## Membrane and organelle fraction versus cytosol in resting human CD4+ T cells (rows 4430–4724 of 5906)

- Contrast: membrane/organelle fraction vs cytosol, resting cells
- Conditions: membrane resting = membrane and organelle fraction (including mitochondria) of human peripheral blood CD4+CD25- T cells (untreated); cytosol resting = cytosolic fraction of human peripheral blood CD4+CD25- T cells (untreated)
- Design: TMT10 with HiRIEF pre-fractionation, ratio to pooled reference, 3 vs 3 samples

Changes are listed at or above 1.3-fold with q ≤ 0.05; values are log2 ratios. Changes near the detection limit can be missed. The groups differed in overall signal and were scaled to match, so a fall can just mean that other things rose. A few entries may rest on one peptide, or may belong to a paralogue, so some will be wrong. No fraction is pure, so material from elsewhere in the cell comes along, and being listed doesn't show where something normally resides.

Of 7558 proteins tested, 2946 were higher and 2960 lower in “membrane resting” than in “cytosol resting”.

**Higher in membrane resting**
Gene	Description	Log2 ratio	Consistent replicates
TRBC1	T cell receptor beta constant 1	+0.9	3/3
NELFE	Negative elongation factor E	+0.9	3/3
ITGB3	integrin subunit beta 3	+0.9	3/3
HLA-DPA1	HLA class II histocompatibility antigen, DP alpha 1 chain	+0.9	3/3
POLDIP3	Polymerase delta-interacting protein 3	+0.9	3/3
PLXNA1	Plexin-A1	+0.9	3/3
LARP7	La ribonucleoprotein domain family member 7	+0.9	3/3
PARP2	poly(ADP-ribose) polymerase 2	+0.9	3/3
NUP35	Nucleoporin NUP35	+0.9	3/3
GATAD2A	Transcriptional repressor p66-alpha	+0.9	3/3
FAR1	Fatty acyl-CoA reductase 1	+0.9	3/3
ZNF865	Zinc finger protein 865	+0.9	3/3
EXOSC9	Exosome complex component RRP45	+0.9	3/3
MED27	Mediator of RNA polymerase II transcription subunit 27	+0.9	3/3
NABP2	SOSS complex subunit B1	+0.9	3/3
ZNF217	Zinc finger protein 217	+0.9	3/3
MEPCE	7SK snRNA methylphosphate capping enzyme	+0.9	3/3
PLXND1	Plexin-D1	+0.9	3/3
CTSW	Cathepsin W	+0.9	3/3
TIMP1	TIMP metallopeptidase inhibitor 1	+0.9	3/3
SPIN3	Spindlin-3	+0.9	3/3
EBNA1BP2	Probable rRNA-processing protein EBP2	+0.9	3/3
CCDC137	Coiled-coil domain-containing protein 137	+0.9	3/3
XAB2	Pre-mRNA-splicing factor SYF1	+0.9	3/3
KHDRBS1	KH domain-containing, RNA-binding, signal transduction-associated protein 1	+0.9	3/3
WAPL	Wings apart-like protein homolog	+0.9	3/3
RBM5	RNA-binding protein 5	+0.9	3/3
NT5E	5'-nucleotidase	+0.9	3/3
MCAT	Malonyl-CoA-acyl carrier protein transacylase, mitochondrial	+0.9	3/3
GTF2H4	General transcription factor IIH subunit 4	+0.9	3/3
LIG3	DNA ligase 3	+0.9	3/3
CCR7	C-C motif chemokine receptor 7	+0.9	3/3
TRIM38	E3 ubiquitin-protein ligase TRIM38	+0.9	3/3
SMARCA4	SWI/SNF related, matrix associated, actin dependent regulator of chromatin, subfamily a, member 4	+0.9	3/3
TWNK	Twinkle mtDNA helicase	+0.9	2/2
FUBP3	Far upstream element-binding protein 3	+0.9	3/3
GALNT10	Polypeptide N-acetylgalactosaminyltransferase 10	+0.9	3/3
EXOSC8	Exosome complex component RRP43	+0.9	3/3
NCBP1	Nuclear cap-binding protein subunit 1	+0.9	3/3
DSN1	Kinetochore-associated protein DSN1 homolog	+0.9	3/3
RIDA	2-iminobutanoate/2-iminopropanoate deaminase	+0.9	3/3
ZCCHC10	Zinc finger CCHC domain-containing protein 10	+0.9	3/3
STK16	Serine/threonine-protein kinase 16	+0.9	3/3
RAB34	Ras-related protein Rab-34	+0.9	3/3
TRPM7	transient receptor potential cation channel subfamily M member 7	+0.9	3/3
CR2	complement component 3d receptor 2	+0.9	2/2
SCAF1	Splicing factor, arginine/serine-rich 19	+0.9	3/3
BAP1	Ubiquitin carboxyl-terminal hydrolase BAP1	+0.9	3/3
SF3B6	Splicing factor 3B subunit 6	+0.9	3/3
NCL	Nucleolin	+0.9	3/3
POP4	Ribonuclease P protein subunit p29	+0.9	3/3
SCFD1	Sec1 family domain-containing protein 1	+0.9	3/3
ATF1	Cyclic AMP-dependent transcription factor ATF-1	+0.9	3/3
PQBP1	Polyglutamine-binding protein 1	+0.9	3/3
QPCTL	Glutaminyl-peptide cyclotransferase-like protein	+0.9	3/3
TEFM	Transcription elongation factor, mitochondrial	+0.9	3/3
GATAD2B	GATA zinc finger domain containing 2B	+0.9	3/3
BBX	HMG box transcription factor BBX	+0.9	3/3
PIP4P1	Type 1 phosphatidylinositol 4,5-bisphosphate 4-phosphatase	+0.9	3/3
ASH2L	Set1/Ash2 histone methyltransferase complex subunit ASH2	+0.9	3/3
GNG5	Guanine nucleotide-binding protein G(I)/G(S)/G(O) subunit gamma-5	+0.9	3/3
MYBBP1A	Myb-binding protein 1A	+0.9	3/3
AVL9	AVL9 cell migration associated	+0.9	3/3
SAP30L	Histone deacetylase complex subunit SAP30L	+0.9	3/3
AQR	RNA helicase aquarius	+0.9	3/3
HLA-DRB1	HLA class II histocompatibility antigen, DRB1 beta chain	+0.9	3/3
ORM1	Alpha-1-acid glycoprotein 1	+0.9	3/3
SLU7	Pre-mRNA-splicing factor SLU7	+0.9	3/3
SQLE	Squalene monooxygenase	+0.9	3/3
CWC22	Pre-mRNA-splicing factor CWC22 homolog	+0.9	3/3
SMCHD1	Structural maintenance of chromosomes flexible hinge domain-containing protein 1	+0.9	3/3
WDR33	pre-mRNA 3' end processing protein WDR33	+0.9	3/3
ADNP2	Activity-dependent neuroprotector homeobox protein 2	+0.9	3/3
SMN1	Survival motor neuron protein	+0.9	3/3
LILRB3	Leukocyte immunoglobulin-like receptor subfamily B member 3	+0.9	2/2
RCOR3	REST corepressor 3	+0.9	3/3
HRAS	GTPase HRas	+0.9	3/3
SLA2	Src-like-adapter 2	+0.9	2/2
CHD4	Chromodomain-helicase-DNA-binding protein 4	+0.9	3/3
SNRPD3	Small nuclear ribonucleoprotein Sm D3	+0.9	3/3
DTYMK	Thymidylate kinase	+0.9	3/3
NAAA	N-acylethanolamine-hydrolyzing acid amidase	+0.9	3/3
CBX3	Chromobox protein homolog 3	+0.9	3/3
RAB24	RAB24, member RAS oncogene family	+0.9	3/3
LIN54	Protein lin-54 homolog	+0.9	3/3
C19orf47	Uncharacterized protein C19orf47	+0.9	3/3
CHD3	Chromodomain-helicase-DNA-binding protein 3	+0.9	3/3
NLN	Neurolysin, mitochondrial	+0.9	3/3
BAG2	BAG family molecular chaperone regulator 2	+0.9	3/3
ZNF276	Zinc finger protein 276	+0.9	3/3
XRN2	5'-3' exoribonuclease 2	+0.9	3/3
PSPC1	Paraspeckle component 1	+0.9	3/3
NELFA	negative elongation factor complex member A	+0.9	3/3
CHD1	chromodomain helicase DNA binding protein 1	+0.9	3/3
ZNF823	zinc finger protein 823	+0.9	2/2
GNA11	Guanine nucleotide-binding protein subunit alpha-11	+0.9	3/3
HNRNPM	Heterogeneous nuclear ribonucleoprotein M	+0.9	3/3
BCL2L11	Bcl-2-like protein 11	+0.9	3/3
SUPT7L	STAGA complex 65 subunit gamma	+0.9	3/3
RAP2A	Ras-related protein Rap-2a	+0.9	3/3
REXO2	RNA exonuclease 2	+0.9	3/3
ANGEL2	Protein angel homolog 2	+0.9	3/3
POLR2G	DNA-directed RNA polymerase II subunit RPB7	+0.8	3/3
IRF2	Interferon regulatory factor 2	+0.8	3/3
TOE1	Target of EGR1 protein 1	+0.8	3/3
PHF6	PHD finger protein 6	+0.8	3/3
SEMA4C	Semaphorin-4C	+0.8	3/3
NELFB	Negative elongation factor B	+0.8	3/3
RIOX2	Ribosomal oxygenase 2	+0.8	3/3
PLEKHA3	Pleckstrin homology domain-containing family A member 3	+0.8	3/3
DCAF17	DDB1 and CUL4 associated factor 17	+0.8	2/2
NCOR2	nuclear receptor corepressor 2	+0.8	3/3
DHX16	Pre-mRNA-splicing factor ATP-dependent RNA helicase DHX16	+0.8	3/3
ILF2	interleukin enhancer binding factor 2	+0.8	3/3
GPR15	G-protein coupled receptor 15	+0.8	3/3
DHX8	ATP-dependent RNA helicase DHX8	+0.8	2/2
PUF60	poly(U) binding splicing factor 60KDa	+0.8	3/3
RAB11FIP1	Rab11 family-interacting protein 1	+0.8	3/3
SP4	Transcription factor Sp4	+0.8	3/3
CHERP	Calcium homeostasis endoplasmic reticulum protein	+0.8	3/3
ZSCAN25	zinc finger and SCAN domain containing 25	+0.8	3/3
RBBP5	Retinoblastoma-binding protein 5	+0.8	3/3
ZNF581	Zinc finger protein 581	+0.8	2/2
KYAT3	Kynurenine--oxoglutarate transaminase 3	+0.8	3/3
SLC44A1	Choline transporter-like protein 1	+0.8	3/3
CALHM2	Calcium homeostasis modulator protein 2	+0.8	2/2
TMEM104	transmembrane protein 104	+0.8	2/2
KLF2	Krueppel-like factor 2	+0.8	3/3
PCBD2	pterin-4 alpha-carbinolamine dehydratase 2	+0.8	3/3
CASD1	CAS1 domain containing 1	+0.8	3/3
SREK1	Splicing regulatory glutamine/lysine-rich protein 1	+0.8	3/3
NCOR1	Nuclear receptor corepressor 1	+0.8	3/3
FOXN2	forkhead box N2	+0.8	2/2
RAB9A	Ras-related protein Rab-9A	+0.8	3/3
BUB3	Mitotic checkpoint protein BUB3	+0.8	3/3
ATM	Serine-protein kinase ATM	+0.8	3/3
RBBP7	Histone-binding protein RBBP7	+0.8	3/3
VIPR1	vasoactive intestinal peptide receptor 1	+0.8	2/2
FOXJ3	Forkhead box protein J3	+0.8	3/3
SNRPB	Small nuclear ribonucleoprotein-associated proteins B and B'	+0.8	3/3
NOP9	Nucleolar protein 9	+0.8	3/3
GPX7	Glutathione peroxidase 7	+0.8	3/3
TMEM94	Transmembrane protein 94	+0.8	3/3
SUGP1	SURP and G-patch domain-containing protein 1	+0.8	3/3
BLM	Bloom syndrome RecQ like helicase	+0.8	3/3
SPTY2D1	Protein SPT2 homolog	+0.8	3/3
INTS14	Integrator complex subunit 14	+0.8	3/3

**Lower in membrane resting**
Symbol	Protein name	Log2 ratio	Consistent replicates
CDC27	cell division cycle 27	-0.9	3/3
RPLP2	Large ribosomal subunit protein P2	-0.9	3/3
RPL36A	Large ribosomal subunit protein eL42	-0.9	3/3
C4BPA	C4b-binding protein alpha chain	-0.9	2/2
RPL12	Large ribosomal subunit protein uL11	-0.9	3/3
UBE3B	ubiquitin protein ligase E3B	-0.9	3/3
RWDD4	RWD domain containing 4	-0.9	3/3
LDLRAP1	Low density lipoprotein receptor adapter protein 1	-0.9	3/3
ARF3	ADP-ribosylation factor 3	-0.9	3/3
C9orf85	Uncharacterized protein C9orf85	-0.9	2/2
RAB3GAP2	Rab3 GTPase-activating protein non-catalytic subunit	-0.9	3/3
UBL5	Ubiquitin-like protein 5	-0.9	3/3
EXOC5	Exocyst complex component 5	-0.9	3/3
NARS	asparaginyl-tRNA synthetase	-0.9	2/2
UBE4B	Ubiquitin conjugation factor E4 B	-0.9	3/3
ARK2N	Protein ARK2N	-0.9	3/3
CLIC5	Chloride intracellular channel protein 5	-0.9	2/2
NPRL2	GATOR1 complex protein NPRL2	-0.9	3/3
CHURC1	Protein Churchill	-0.9	2/2
TSNAX	Translin-associated protein X	-0.9	3/3
LAGE3	EKC/KEOPS complex subunit LAGE3	-0.9	3/3
BLOC1S6	Biogenesis of lysosome-related organelles complex 1 subunit 6	-0.9	3/3
PACS2	Phosphofurin acidic cluster sorting protein 2	-0.9	2/2
AZI2	5-azacytidine-induced protein 2	-0.9	3/3
PCBP2	Poly(rC)-binding protein 2	-0.9	3/3
CORO7	Coronin-7	-0.9	3/3
SYNRG	Synergin gamma	-0.9	3/3
IRF9	interferon regulatory factor 9	-0.9	3/3
METTL18	Histidine protein methyltransferase 1 homolog	-0.9	3/3
RPA2	Replication protein A 32 kDa subunit	-0.9	3/3
RPAP3	RNA polymerase II-associated protein 3	-0.9	3/3
APOBEC3C	DNA dC->dU-editing enzyme APOBEC-3C	-0.9	3/3
RACK1	receptor for activated C kinase 1	-0.9	3/3
SESN1	Sestrin-1	-0.9	3/3
DGKZ	Diacylglycerol kinase zeta	-0.9	3/3
CBLB	Cbl proto-oncogene B	-0.9	3/3
PSMA7	Proteasome subunit alpha type-7	-0.9	3/3
SUGT1	Protein SGT1 homolog	-0.9	3/3
STAU1	staufen double-stranded RNA binding protein 1	-0.9	3/3
MAP4K1	mitogen-activated protein kinase kinase kinase kinase 1	-0.9	3/3
STRADA	STE20-related kinase adapter protein alpha	-0.9	3/3
RPL31	Large ribosomal subunit protein eL31	-0.9	3/3
PDLIM2	PDZ and LIM domain protein 2	-0.9	3/3
PRKACA	cAMP-dependent protein kinase catalytic subunit alpha	-0.9	3/3
ARHGAP25	Rho GTPase activating protein 25	-0.9	2/2
TAF4B	Transcription initiation factor TFIID subunit 4B	-0.9	3/3
HIVEP2	Transcription factor HIVEP2	-0.9	3/3
CORO1B	Coronin-1B	-0.9	3/3
GKAP1	G kinase-anchoring protein 1	-0.9	3/3
KLHDC4	Kelch domain-containing protein 4	-0.9	3/3
PTRHD1	Putative peptidyl-tRNA hydrolase PTRHD1	-0.9	3/3
TNFAIP8	Tumor necrosis factor alpha-induced protein 8	-0.9	3/3
ZYG11B	Protein zyg-11 homolog B	-0.9	3/3
FBXW5	F-box and WD repeat domain containing 5	-0.9	2/2
DGKD	Diacylglycerol kinase delta	-0.9	2/2
SNX9	Sorting nexin-9	-0.9	3/3
PLPBP	Pyridoxal phosphate homeostasis protein	-0.9	3/3
MID2	Probable E3 ubiquitin-protein ligase MID2	-0.9	3/3
AP1B1	adaptor related protein complex 1 beta 1 subunit	-0.9	3/3
FAM98C	Protein FAM98C	-0.9	3/3
PSPH	phosphoserine phosphatase	-0.9	3/3
PSMD2	26S proteasome non-ATPase regulatory subunit 2	-0.9	3/3
HECTD4	HECT domain E3 ubiquitin protein ligase 4	-0.9	3/3
FLCN	Folliculin	-0.9	3/3
GRWD1	Glutamate-rich WD repeat-containing protein 1	-0.9	3/3
ANKRD13A	Ankyrin repeat domain-containing protein 13A	-0.9	3/3
ARCN1	Coatomer subunit delta	-0.9	3/3
DHX58	ATP-dependent RNA helicase DHX58	-0.8	2/2
UBE3A	ubiquitin protein ligase E3A	-0.8	3/3
OARD1	O-acyl-ADP-ribose deacylase 1	-0.8	3/3
DTNBP1	Dysbindin	-0.8	3/3
CPTP	Ceramide-1-phosphate transfer protein	-0.8	3/3
PAPSS1	Bifunctional 3'-phosphoadenosine 5'-phosphosulfate synthase 1	-0.8	3/3
NUCKS1	Nuclear ubiquitous casein and cyclin-dependent kinase substrate 1	-0.8	3/3
RALGAPA2	Ral GTPase-activating protein subunit alpha-2	-0.8	3/3
HDAC4	Histone deacetylase 4	-0.8	3/3
ADPRS	ADP-ribosylhydrolase ARH3	-0.8	3/3
SMG9	Nonsense-mediated mRNA decay factor SMG9	-0.8	3/3
MTHFSD	Methenyltetrahydrofolate synthase domain-containing protein	-0.8	3/3
PIK3AP1	Phosphoinositide 3-kinase adapter protein 1	-0.8	2/2
SQSTM1	Sequestosome-1	-0.8	3/3
TRIM26	Tripartite motif-containing protein 26	-0.8	3/3
TIAM1	Rho guanine nucleotide exchange factor TIAM1	-0.8	3/3
RAC1	Ras-related C3 botulinum toxin substrate 1	-0.8	3/3
MCMBP	Mini-chromosome maintenance complex-binding protein	-0.8	3/3
RPL36	Large ribosomal subunit protein eL36	-0.8	3/3
NPEPL1	Probable aminopeptidase NPEPL1	-0.8	3/3
PSMB8	Proteasome subunit beta type-8	-0.8	3/3
CCDC124	Coiled-coil domain-containing protein 124	-0.8	3/3
COPS3	COP9 signalosome complex subunit 3	-0.8	3/3
PLCB1	phospholipase C beta 1	-0.8	2/2
C8orf33	UPF0488 protein C8orf33	-0.8	3/3
BLOC1S3	Biogenesis of lysosome-related organelles complex 1 subunit 3	-0.8	3/3
AP1S2	AP-1 complex subunit sigma-2	-0.8	3/3
LIMD1	LIM domain-containing protein 1	-0.8	3/3
HERC3	HECT and RLD domain containing E3 ubiquitin protein ligase 3	-0.8	3/3
ELMO2	engulfment and cell motility 2	-0.8	3/3
LAP3	Cytosol aminopeptidase	-0.8	3/3
MAPKAP1	Target of rapamycin complex 2 subunit MAPKAP1	-0.8	3/3
ATG101	Autophagy-related protein 101	-0.8	2/2
UNC13D	unc-13 homolog D	-0.8	3/3
DIS3L	DIS3-like exonuclease 1	-0.8	3/3
PPIH	peptidylprolyl isomerase H	-0.8	3/3
UBE2D2	ubiquitin conjugating enzyme E2 D2	-0.8	2/2
ADAP1	ArfGAP with dual PH domains 1	-0.8	3/3
PLEKHG2	pleckstrin homology and RhoGEF domain containing G2	-0.8	2/2
USP11	ubiquitin specific peptidase 11	-0.8	3/3
COPS6	COP9 signalosome subunit 6	-0.8	3/3
SMUG1	Single-strand selective monofunctional uracil DNA glycosylase	-0.8	3/3
WASHC5	WASH complex subunit 5	-0.8	3/3
RUVBL2	RuvB-like 2	-0.8	3/3
PSME4	Proteasome activator complex subunit 4	-0.8	3/3
PLCB3	1-phosphatidylinositol 4,5-bisphosphate phosphodiesterase beta-3	-0.8	3/3
ILKAP	Integrin-linked kinase-associated serine/threonine phosphatase 2C	-0.8	3/3
GMIP	GEM-interacting protein	-0.8	3/3
TLE5	TLE family member 5	-0.8	3/3
C1orf122	Uncharacterized protein C1orf122	-0.8	2/2
USP19	Ubiquitin carboxyl-terminal hydrolase 19	-0.8	3/3
CNOT4	CCR4-NOT transcription complex subunit 4	-0.8	3/3
TSN	translin	-0.8	3/3
TELO2	Telomere length regulation protein TEL2 homolog	-0.8	3/3
RPL27	Large ribosomal subunit protein eL27	-0.8	3/3
MAF1	MAF1 homolog, negative regulator of RNA polymerase III	-0.8	3/3
PRR5	Proline-rich protein 5	-0.8	3/3
AHCYL1	S-adenosylhomocysteine hydrolase-like protein 1	-0.8	3/3
CTBS	Di-N-acetylchitobiase	-0.8	3/3
RTF2	Replication termination factor 2	-0.8	3/3
HAUS2	HAUS augmin-like complex subunit 2	-0.8	3/3
ARHGEF11	Rho guanine nucleotide exchange factor 11	-0.8	3/3
GNPNAT1	Glucosamine 6-phosphate N-acetyltransferase	-0.8	3/3
KSR1	kinase suppressor of ras 1	-0.8	3/3
EPS15L1	Epidermal growth factor receptor substrate 15-like 1	-0.8	3/3
RNF181	E3 ubiquitin-protein ligase RNF181	-0.8	2/2
STAMBPL1	AMSH-like protease	-0.8	3/3
CCDC9	Coiled-coil domain-containing protein 9	-0.8	3/3
PIKFYVE	1-phosphatidylinositol 3-phosphate 5-kinase	-0.8	3/3
METAP1	Methionine aminopeptidase 1	-0.8	3/3
PPIL1	Peptidyl-prolyl cis-trans isomerase-like 1	-0.8	3/3
EIF1B	Eukaryotic translation initiation factor 1b	-0.8	3/3
KMT5A	lysine methyltransferase 5A	-0.8	3/3
ANAPC5	anaphase promoting complex subunit 5	-0.8	3/3
RABL2B	Rab-like protein 2B	-0.8	3/3
UPF3B	Regulator of nonsense transcripts 3B	-0.8	3/3
PIN4	Peptidyl-prolyl cis-trans isomerase NIMA-interacting 4	-0.8	3/3
DENND4B	DENN domain-containing protein 4B	-0.8	3/3
NAXE	NAD(P)H-hydrate epimerase	-0.8	3/3
MAST4	Microtubule-associated serine/threonine-protein kinase 4	-0.8	3/3
GLCCI1	Glucocorticoid-induced transcript 1 protein	-0.8	3/3